# Homo sapiens KLHL24 (Kelch-like protein 24)

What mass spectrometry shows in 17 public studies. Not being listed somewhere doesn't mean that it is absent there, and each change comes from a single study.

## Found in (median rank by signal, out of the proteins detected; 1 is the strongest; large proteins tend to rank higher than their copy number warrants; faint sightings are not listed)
* HFFF-TERT fibroblasts (Homo sapiens with Human betaherpesvirus 5) [#3500 of 7800 (1 study)]
* heart left ventricle [#3100 of 5500 (1 study)]
* organotypic epidermis [#4200 of 6700 (1 study)]

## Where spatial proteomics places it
* cytosol [NCI-H2009 cells]

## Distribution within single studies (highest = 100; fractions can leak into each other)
* COG-LL-402h cells 100, RPMI-8402 cells 92, MN-60 cells 79, Kasumi-10 cells 75, down to Jurkat cells 30

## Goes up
* gefitinib-resistant HCC827/GR vs parental HCC827 — human HCC827 lung adenocarcinoma cells — quantified only in GR resistant (n=3)
* elesclomol with CuCl2 vs vehicle (DMSO) — human HT-1080 fibrosarcoma cells — 2.5x (n=3)
* RSL3 vs vehicle (DMSO) — human HT-1080 fibrosarcoma cells — 1.3x (n=3)
* 10 mM FAC vs untreated — human Huh7 hepatoma cells — 1.6x (n=4)
* 10 mM FAC with copper vs untreated — human Huh7 hepatoma cells — 2.3x (n=4)
* day 10 vs day 0 of neuronal differentiation — H9 human embryonic stem cells differentiating into induced neurons by NGN2 induction — 1.3x (n=2)
* day 12 vs day 0 of neuronal differentiation — H9 human embryonic stem cells differentiating into induced neurons by NGN2 induction — 1.4x (n=2)
* day 3 of neuronal differentiation vs undifferentiated iPSCs — human KOLF2.1J iPSCs differentiated into neurons in culture — 3.6x (n=5)
* day 7 of neuronal differentiation vs undifferentiated iPSCs — human KOLF2.1J iPSCs differentiated into neurons in culture — 4.6x (n=5)
* day 10 of neuronal differentiation vs undifferentiated iPSCs — human KOLF2.1J iPSCs differentiated into neurons in culture — 3x (n=5)
* day 14 of neuronal differentiation vs undifferentiated iPSCs — human KOLF2.1J iPSCs differentiated into neurons in culture — 2.6x (n=5)
* day 21 of neuronal differentiation vs undifferentiated iPSCs — human KOLF2.1J iPSCs differentiated into neurons in culture — 2.3x (n=5)
* IFN-γ (24 h) vs no IFN-γ, both with PTP4A1 siRNA — human NCI-H1944 lung adenocarcinoma cells — 1.4x (n=3)
* RMC-7977 (168 h) vs DMSO — human PANC-1 pancreatic cancer cells — 8.1x (n=3)

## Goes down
* FBL knockdown vs scrambled control, 48 h — cultured human cells — 1.5x (n=3)
* day 1 vs day 0 of neuronal differentiation — H9 human embryonic stem cells differentiating into induced neurons by NGN2 induction — 1.4x (n=2)
* tamoxifen-resistant (TAMR) vs parental, both serum-starved and unstimulated — human MCF7 breast cancer cells — 2.9x (n=3)
* 500 nM brequinar (24 h) vs DMSO — human PaTu-8988T pancreatic cancer cells — 1.3x (n=3)

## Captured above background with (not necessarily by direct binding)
* HA-NUDCD3 wild-type pull-down vs empty vector — anti-HA pull-downs from human MOLT4 cells transduced with empty vector or HA-tagged NUDCD3 — quantified only in WT NUDCD3 (n=3)

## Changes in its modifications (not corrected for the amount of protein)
* S19 phosphorylation (Q6TFL4): 1 day vs 0 min of differentiation — human pluripotent stem cells differentiating into cerebral organoids — 1.3x lower (n=4)
* S19 phosphorylation (Q6TFL4): 4 days vs 0 min of differentiation — human pluripotent stem cells differentiating into cerebral organoids — 1.5x lower (n=4)
* S19 phosphorylation (Q6TFL4): 8 days vs 0 min of differentiation — human pluripotent stem cells differentiating into cerebral organoids — 1.5x lower (n=4)
* S446 phosphorylation (Q6TFL4): 30 min anti-IgM stimulation vs unstimulated, both with DMSO solvent — human BL-2 Burkitt lymphoma cells — 1.5x higher (n=2)